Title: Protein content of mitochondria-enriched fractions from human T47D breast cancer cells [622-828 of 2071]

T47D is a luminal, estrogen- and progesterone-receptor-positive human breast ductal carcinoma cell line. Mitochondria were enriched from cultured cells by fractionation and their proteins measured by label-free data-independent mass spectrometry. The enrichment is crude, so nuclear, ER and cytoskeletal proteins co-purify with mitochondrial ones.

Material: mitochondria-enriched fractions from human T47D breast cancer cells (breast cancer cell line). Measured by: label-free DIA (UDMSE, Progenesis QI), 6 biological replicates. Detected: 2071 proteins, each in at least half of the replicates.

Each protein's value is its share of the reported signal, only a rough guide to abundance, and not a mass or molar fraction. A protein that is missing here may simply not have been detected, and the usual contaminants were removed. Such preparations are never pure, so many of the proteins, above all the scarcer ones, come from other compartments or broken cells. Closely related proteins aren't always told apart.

• Citron Rho-interacting kinase (CIT)  0.019%, known location: cytoplasm
• Scavenger receptor cysteine-rich domain-containing protein SCART1 (SCART1)  0.019%, known location: membrane
• Glutamate-rich protein 3 (ERICH3)  0.019%, known location: cell projection and cilium
• Rho GTPase-activating protein 17 (ARHGAP17)  0.019%, known location: membrane and cytoplasm
• Dual oxidase 2 (DUOX2)  0.019%, known location: apical cell membrane and cell junction
• Protein S100-A14 (S100A14)  0.019%, known location: cytoplasm
• Small ribosomal subunit protein uS13 (RPS18)  0.019%, known location: cytoplasm
• Dynein axonemal assembly factor 8 (DNAAF8)  0.019%, known location: dynein axonemal particle and cytoplasm
• Centlein (CNTLN)  0.018%, known location: cytoplasm and cytoskeleton
• Nebulin-related-anchoring protein (NRAP)  0.018%
• Kinesin-like protein KIF1A (KIF1A)  0.018%, known location: cytoplasm and cytoskeleton
• Histone-lysine N-methyltransferase ASH1L (ASH1L)  0.018%, known location: nucleus and cell junction
• Ankyrin repeat domain-containing protein 36C (ANKRD36C)  0.018%
• Mitochondrial import receptor subunit TOM40 homolog (TOMM40)  0.018%, known location: mitochondrion
• Alpha-enolase (ENO1)  0.018%, known location: cytoplasm and cell membrane
• Cilia- and flagella-associated protein 74 (CFAP74)  0.018%, known location: cytoplasm and cytoskeleton
• Protein kinase C beta type (PRKCB)  0.018%, known location: cytoplasm and nucleus
• Bridge-like lipid transfer protein family member 3B (BLTP3B)  0.018%, known location: cytoplasm and cytosol
• Heterochromatin protein 1-binding protein 3 (HP1BP3)  0.018%, known location: nucleus and chromosome
• Dynamin-3 (DNM3)  0.018%, known location: cytoplasm and cytoskeleton
• Ankyrin repeat domain-containing protein 16 (ANKRD16)  0.018%, known location: cytoplasm and nucleus
• Netrin-4 (NTN4)  0.018%, known location: secreted and extracellular space
• Kinesin-like protein KIF1B (KIF1B)  0.018%, known location: cytoplasm and cytoskeleton
• Nuclear RNA export factor 1 (NXF1)  0.018%, known location: nucleus and nucleoplasm
• Small ribosomal subunit protein uS9 (RPS16)  0.018%, known location: cytoplasm and nucleus
• Nuclear mitotic apparatus protein 1 (NUMA1)  0.017%, known location: nucleus and nucleoplasm
• Ferry endosomal RAB5 effector complex subunit 3 (FERRY3)  0.017%, known location: cytoplasm and early endosome
• VPS35 endosomal protein-sorting factor-like (VPS35L)  0.017%, known location: membrane and endosome
• Protein disulfide-isomerase A4 (PDIA4)  0.017%, known location: endoplasmic reticulum and melanosome
• Tubulin gamma-1 chain (TUBG1/TUBG2)  0.017%, seen in 4 of 6, known location: cytoplasm and cytoskeleton
• Signal recognition particle receptor subunit beta (SRPRB)  0.017%, known location: endoplasmic reticulum
• Small G protein signaling modulator 2 (SGSM2)  0.017%, known location: cytoplasm and melanosome
• Neurobeachin-like protein 1 (NBEAL1)  0.017%
• Histone-lysine N-methyltransferase EZH1 (EZH1)  0.017%, known location: nucleus
• Creatine kinase S-type, mitochondrial (CKMT2)  0.017%, known location: mitochondrion
• Chromobox protein homolog 3 (CBX3)  0.017%, known location: nucleus
• Nuclear valosin-containing protein-like (NVL)  0.017%, known location: nucleus and nucleoplasm
• Elongation factor 1-delta (EEF1D)  0.017%, known location: nucleus
• Kinesin-like protein KIF20B (KIF20B/SRSF11)  0.017%, known location: nucleus and cytoplasm
• Sciellin (SCEL)  0.017%, known location: cytoplasm and membrane
• Inorganic pyrophosphatase (PPA1)  0.017%, known location: cytoplasm
• Ras-related protein Rab-10 (RAB10)  0.016%, known location: cytoplasmic vesicle membrane and Golgi
• Activating signal cointegrator 1 complex subunit 3 (ASCC3)  0.016%, known location: nucleus and cytoplasm
• Ribosomal protein S6 kinase alpha-1 (RPS6KA1)  0.016%, known location: nucleus and cytoplasm
• Zinc finger protein 101 (ZNF101)  0.016%, known location: nucleus
• Structural maintenance of chromosomes protein 1A (SMC1A)  0.016%, known location: nucleus and chromosome
• Coiled-coil domain-containing protein 141 (CCDC141)  0.016%, known location: cytoplasm and cytoskeleton
• Myomesin-3 (MYOM3)  0.016%, known location: cytoplasm and myofibril
• Inner nuclear membrane protein Man1 (LEMD3)  0.016%, known location: nucleus
• Large ribosomal subunit protein uL30m (MRPL30)  0.016%, known location: mitochondrion
• E3 ubiquitin-protein ligase BRE1B (RNF40)  0.016%, known location: nucleus
• ATP synthase peripheral stalk subunit F6, mitochondrial (ATP5PF)  0.016%, known location: mitochondrion
• Integrin beta-1 (ITGB1)  0.016%, known location: cell membrane and cell projection
• Receptor-type tyrosine-protein phosphatase S (PTPRS)  0.016%, known location: cell membrane and cell projection
• Probable JmjC domain-containing histone demethylation protein 2C (JMJD1C)  0.016%, known location: nucleus
• Transmembrane emp24 domain-containing protein 10 (TMED10)  0.016%, known location: endoplasmic reticulum and Golgi
• Dedicator of cytokinesis protein 9 (DOCK9)  0.016%, known location: endomembrane system
• Regulation of nuclear pre-mRNA domain-containing protein 2 (RPRD2)  0.016%
• SWI/SNF complex subunit SMARCC1 (SMARCC1)  0.016%, known location: nucleus and cytoplasm
• Mitochondrial import inner membrane translocase subunit Tim17-B (TIMM17B)  0.016%, known location: mitochondrion
• BOS complex subunit NOMO2 (NOMO2/NOMO3/NOMO1)  0.016%, known location: endoplasmic reticulum
• N-alpha-acetyltransferase 25, NatB auxiliary subunit (NAA25)  0.016%, known location: cytoplasm
• Membrane-associated progesterone receptor component 1 (PGRMC1)  0.015%, known location: microsome membrane and smooth endoplasmic reticulum membrane
• Tyrosine-protein kinase BAZ1B (BAZ1B)  0.015%, known location: nucleus
• Rho GTPase-activating protein 1 (ARHGAP1)  0.015%, known location: cytoplasm
• Dynein regulatory complex subunit 7 (DRC7)  0.015%, known location: cell projection and cilium
• Cysteine and glycine-rich protein 1 (CSRP1)  0.015%, known location: nucleus
• Ankyrin repeat and KH domain-containing protein 1 (ANKHD1)  0.015%, known location: cytoplasm
• Fanconi anemia group M protein (FANCM)  0.015%, known location: nucleus
• Kinetochore-associated protein 1 (KNTC1)  0.015%, known location: cytoplasm and nucleus
• Serine/threonine-protein kinase PAK 5 (PAK5)  0.015%, known location: mitochondrion and cytoplasm
• Ubiquitin carboxyl-terminal hydrolase 25 (USP25)  0.015%, known location: cytoplasm and nucleus
• Lon protease homolog, mitochondrial (LONP1)  0.015%, known location: mitochondrion
• Phosphatidylinositol-binding clathrin assembly protein (PICALM)  0.015%, known location: cell membrane and membrane
• Fibulin-1 (FBLN1)  0.015%, known location: secreted and extracellular space
• Lysine-specific demethylase 5B (KDM5B)  0.015%, known location: nucleus
• Centromere protein F (CENPF)  0.015%, known location: cytoplasm and perinuclear region
• Mitochondrial ribonuclease P catalytic subunit (PRORP)  0.015%, known location: mitochondrion
• 5'-nucleotidase (NT5E)  0.015%, known location: cell membrane
• Prostaglandin E synthase 2 (PTGES2)  0.015%, known location: Golgi and cytoplasm
• Coiled-coil domain-containing protein 171 (CCDC171)  0.015%
• Splicing factor 3B subunit 3 (SF3B3)  0.015%, known location: nucleus
• Rab GTPase-binding effector protein 1 (RABEP1)  0.015%, known location: cytoplasm and early endosome
• Protein FAM184A (FAM184A)  0.015%, known location: cytoplasm and p-body
• Signal-induced proliferation-associated 1-like protein 1 (SIPA1L1)  0.015%, known location: cytoplasm and cytoskeleton
• ATP-dependent DNA helicase Q1 (RECQL)  0.014%, known location: nucleus
• Nuclear receptor corepressor 1 (NCOR1)  0.014%, known location: nucleus
• Chromodomain-helicase-DNA-binding protein 8 (CHD8)  0.014%, known location: nucleus
• Golgin subfamily A member 4 (GOLGA4)  0.014%, known location: cytoplasm and Golgi
• Peroxisomal bifunctional enzyme (EHHADH)  0.014%, known location: peroxisome
• Torsin-1A-interacting protein 2 (TOR1AIP2)  0.014%, seen in 4 of 6, known location: endoplasmic reticulum and nucleus
• Replication factor C subunit 1 (RFC1)  0.014%, known location: nucleus
• Heat shock 70 kDa protein 4 (HSPA4)  0.014%, known location: cytoplasm
• Stalled ribosome sensor GCN1 (GCN1)  0.014%, known location: cytoplasm
• NADH dehydrogenase [ubiquinone] iron-sulfur protein 8, mitochondrial (NDUFS8)  0.014%, known location: mitochondrion
• Microtubule-associated protein RP/EB family member 1 (MAPRE1)  0.014%, known location: cytoplasm and cytoskeleton
• Transient receptor potential cation channel subfamily M member 7 (TRPM7/TOMM20/C6orf118)  0.014%, known location: cell membrane and cytoplasmic vesicle membrane
• Activator of 90 kDa heat shock protein ATPase homolog 1 (AHSA1)  0.014%, known location: cytoplasm and cytosol
• Protein SFI1 homolog (SFI1)  0.014%, known location: cytoplasm and cytoskeleton
• Mitogen-activated protein kinase kinase kinase kinase 2 (MAP4K2)  0.014%, known location: cytoplasm and basolateral cell membrane
• Ankyrin-2 (ANK2)  0.014%, known location: cytoplasm and cytoskeleton
• Surfeit locus protein 1 (SURF1)  0.014%, known location: mitochondrion
• V-type proton ATPase 116 kDa subunit a 4 (ATP6V0A4)  0.014%, seen in 4 of 6, known location: apical cell membrane and basolateral cell membrane
• Mesencephalic astrocyte-derived neurotrophic factor (MANF)  0.014%, known location: secreted and endoplasmic reticulum
• Coiled-coil domain-containing protein 158 (CCDC158)  0.014%
• Transforming acidic coiled-coil-containing protein 2 (TACC2)  0.014%, known location: cytoplasm and nucleus
• Ras/Rap GTPase-activating protein SynGAP (SYNGAP1)  0.014%
• Ribosomal RNA processing protein 1 homolog A (RRP1)  0.014%, known location: nucleus and nucleolus
• X-ray repair cross-complementing protein 5 (XRCC5)  0.014%, known location: nucleus and nucleolus
• Chromodomain-helicase-DNA-binding protein 7 (CHD7)  0.014%, known location: nucleus and nucleolus
• Iduronate 2-sulfatase (IDS)  0.014%, seen in 4 of 6, known location: lysosome
• Tubulin alpha-4A chain (TUBA4A)  0.014%, known location: cytoplasm and cytoskeleton
• FYVE and coiled-coil domain-containing protein 1 (FYCO1)  0.014%, known location: cytoplasmic vesicle and autophagosome
• Cytoplasmic dynein 2 heavy chain 1 (DYNC2H1)  0.014%, known location: cytoplasm and cytoskeleton
• Inositol 1,4,5-trisphosphate-gated calcium channel ITPR2 (ITPR2)  0.014%, known location: endoplasmic reticulum and cytoplasmic vesicle
• E3 ubiquitin-protein ligase RNF213 (RNF213/GABRR1)  0.013%, known location: cytoplasm and cytosol
• E3 ubiquitin-protein ligase HERC2 (HERC2)  0.013%, known location: cytoplasm and cytoskeleton
• Single-minded homolog 2 (SIM2)  0.013%, known location: nucleus
• Golgi apparatus protein 1 (GLG1)  0.013%, known location: Golgi and cytoplasm
• Endoplasmic reticulum resident protein 44 (ERP44)  0.013%, known location: endoplasmic reticulum
• CLIP-associating protein 2 (CLASP2)  0.013%, seen in 3 of 6, known location: cytoplasm and cytoskeleton
• Alkyldihydroxyacetonephosphate synthase, peroxisomal (AGPS)  0.013%, known location: peroxisome
• Large ribosomal subunit protein mL37 (MRPL37)  0.013%, known location: mitochondrion
• Synaptopodin-2 (SYNPO2)  0.013%, seen in 4 of 6, known location: nucleus and cytoplasm
• Ankyrin-3 (ANK3)  0.013%, known location: cytoplasm and cytoskeleton
• 1-phosphatidylinositol 3-phosphate 5-kinase (PIKFYVE)  0.013%, known location: endosome membrane and early endosome membrane
• Glycogen debranching enzyme (AGL)  0.013%, known location: cytoplasm
• Structural maintenance of chromosomes protein 2 (SMC2)  0.013%, known location: nucleus and cytoplasm
• Rho guanine nucleotide exchange factor 38 (ARHGEF38)  0.013%
• Zinc finger SWIM domain-containing protein 8 (ZSWIM8)  0.013%, known location: cytoplasm and cytosol
• Tenascin (TNC)  0.013%, known location: secreted and extracellular space
• Protein phosphatase Slingshot homolog 1 (SSH1)  0.013%, known location: cytoplasm and cytoskeleton
• Beta-hexosaminidase subunit beta (HEXB)  0.013%, known location: lysosome and cytoplasmic vesicle
• Protocadherin Fat 2 (FAT2)  0.013%, known location: cell membrane and cell junction
• Bifunctional heparan sulfate N-deacetylase/N-sulfotransferase 1 (NDST1)  0.013%, known location: Golgi
• DnaJ homolog subfamily C member 13 (DNAJC13)  0.013%, known location: early endosome and early endosome membrane
• Poly(A) RNA polymerase, mitochondrial (MTPAP)  0.013%, seen in 4 of 6, known location: cytoplasm and mitochondrion
• 3'-5' exoribonuclease HELZ2 (HELZ2)  0.013%, known location: cytoplasm
• Laminin subunit alpha-2 (LAMA2)  0.013%, known location: secreted and extracellular space
• Serine/arginine repetitive matrix protein 1 (SRRM1)  0.013%, known location: nucleus
• Obg-like ATPase 1 (OLA1)  0.013%, known location: cytoplasm and nucleus
• Nephrocystin-1 (NPHP1)  0.013%
• Myosin-8 (MYH8)  0.013%, known location: cytoplasm and myofibril
• Heme oxygenase 2 (HMOX2)  0.013%, known location: microsome membrane and endoplasmic reticulum
• Spectrin beta chain, non-erythrocytic 2 (SPTBN2)  0.013%, known location: cytoplasm and cytoskeleton
• Myosin-1 (MYH1)  0.013%, known location: cytoplasm and myofibril
• Carnitine O-palmitoyltransferase 1, liver isoform (CPT1A)  0.013%, known location: mitochondrion
• Ribosomal protein S6 kinase alpha-6 (RPS6KA6)  0.013%, known location: cytoplasm and cytosol
• RNA-binding motif protein, X-linked-like-2 (RBMXL2)  0.013%, known location: nucleus
• Large ribosomal subunit protein eL14 (RPL14)  0.012%, known location: cytoplasm
• Unconventional myosin-Ia (MYO1A)  0.012%
• Epithelial membrane protein 3 (EMP3)  0.012%, known location: membrane
• Phosphatidylinositol 3,4,5-trisphosphate-dependent Rac exchanger 2 protein (PREX2)  0.012%
• Ribosome quality control complex subunit NEMF (NEMF)  0.012%, seen in 4 of 6, known location: cytoplasm and cytosol
• Importin-5 (IPO5)  0.012%, known location: cytoplasm and nucleus
• TBC1 domain family member 16 (TBC1D16)  0.012%
• Nucleophosmin (NPM1)  0.012%, known location: nucleus and nucleolus
• Transmembrane 9 superfamily member 3 (TM9SF3)  0.012%, known location: membrane
• Guanine nucleotide-binding protein subunit beta-4 (GNB4)  0.012%
• Integrin beta-4 (ITGB4)  0.012%, known location: cell membrane and cell junction
• Villin-like protein (VILL)  0.012%
• Large neutral amino acids transporter small subunit 1 (SLC7A5)  0.012%, known location: apical cell membrane and cell membrane
• Fibrous sheath-interacting protein 2 (FSIP2)  0.012%
• EH domain-binding protein 1 (EHBP1)  0.012%, seen in 5 of 6, known location: cytoplasm and membrane
• ATP-dependent RNA helicase DDX3X (DDX3X)  0.012%, known location: cell membrane and nucleus
• Delta(24)-sterol reductase (DHCR24)  0.012%, known location: endoplasmic reticulum and Golgi
• CDK5 regulatory subunit-associated protein 2 (CDK5RAP2)  0.012%, known location: cytoplasm and cytoskeleton
• Laminin subunit alpha-3 (LAMA3)  0.012%, known location: secreted and extracellular space
• Kinesin-like protein KIF13A (KIF13A)  0.012%, known location: cytoplasm and cytoskeleton
• Protein furry homolog-like (FRYL)  0.011%
• Lysosome-associated membrane glycoprotein 1 (LAMP1)  0.011%, known location: lysosome and endosome membrane
• Period circadian protein homolog 2 (PER2)  0.011%, known location: nucleus and cytoplasm
• Vang-like protein 2 (VANGL2)  0.011%, known location: cell membrane
• Delta-1-pyrroline-5-carboxylate dehydrogenase, mitochondrial (ALDH4A1)  0.011%, known location: mitochondrion
• BRI3-binding protein (BRI3BP)  0.011%, known location: mitochondrion
• Ras GTPase-activating-like protein IQGAP2 (IQGAP2)  0.011%
• Cullin-9 (CUL9)  0.011%, known location: cytoplasm
• Caprin-1 (CAPRIN1)  0.011%, seen in 4 of 6, known location: cytoplasm and cytoplasmic ribonucleoprotein granule
• Cytochrome c oxidase subunit 7C, mitochondrial (COX7C)  0.011%, known location: mitochondrion
• Outer kinetochore KNL1 complex subunit KNL1 (KNL1)  0.011%, known location: nucleus and chromosome
• Sialic acid-binding Ig-like lectin 12 (SIGLEC12)  0.011%, known location: membrane
• Double-stranded RNA-binding protein Staufen homolog 2 (STAU2)  0.011%, known location: cytoplasm and nucleus
• Usherin (USH2A)  0.011%, known location: cell projection and stereocilium membrane
• Matrin-3 (MATR3)  0.011%, known location: nucleus
• Large ribosomal subunit protein uL4 (RPL4)  0.011%, known location: cytoplasm
• Ankyrin repeat domain-containing protein 36A (ANKRD36/ANKRD36B)  0.011%
• Interferon-induced very large GTPase 1 (GVINP1)  0.011%, known location: cytoplasm and cytosol
• Cell division cycle and apoptosis regulator protein 1 (CCAR1)  0.011%, known location: cytoplasm and perinuclear region
• Sodium/potassium-transporting ATPase subunit beta-3 (ATP1B3)  0.011%, known location: apical cell membrane and basolateral cell membrane
• Dynein axonemal heavy chain 6 (DNAH6)  0.011%, known location: cytoplasm and cytoskeleton
• Zinc finger homeobox protein 4 (ZFHX4)  0.011%, known location: nucleus
• PHD finger protein 24 (PHF24)  0.011%
• Fanconi anemia group A protein (FANCA)  0.011%, known location: nucleus and cytoplasm
• Rho-associated protein kinase 2 (ROCK2)  0.011%, known location: cytoplasm and cell membrane
• Inactive C-alpha-formylglycine-generating enzyme 2 (SUMF2)  0.011%, known location: endoplasmic reticulum
• Large ribosomal subunit protein mL50 (MRPL50)  0.011%, known location: mitochondrion
• Chromodomain-helicase-DNA-binding protein 4 (CHD4)  0.011%, known location: nucleus and cytoplasm
• Intermembrane lipid transfer protein VPS13D (VPS13D)  0.011%
• E3 ubiquitin-protein ligase UHRF1 (UHRF1)  0.011%, known location: nucleus
• Centrosomal protein of 135 kDa (CEP135)  0.01%, known location: cytoplasm and cytoskeleton
• Alpha-1,6-mannosylglycoprotein 6-beta-N-acetylglucosaminyltransferase B (MGAT5B)  0.01%, known location: Golgi
• DNA excision repair protein ERCC-6-like 2 (ERCC6L2)  0.01%, known location: nucleus and cytoplasm
• Protein GVQW3 (GVQW3)  0.01%
• Obscurin (OBSCN)  0.01%, known location: cytoplasm and myofibril
• Mucin-1 (MUC1)  0.01%, known location: apical cell membrane and secreted
• Small ribosomal subunit protein uS4 (RPS9)  0.01%, known location: cytoplasm and nucleus
• FACT complex subunit SSRP1 (SSRP1)  0.01%, known location: nucleus and nucleolus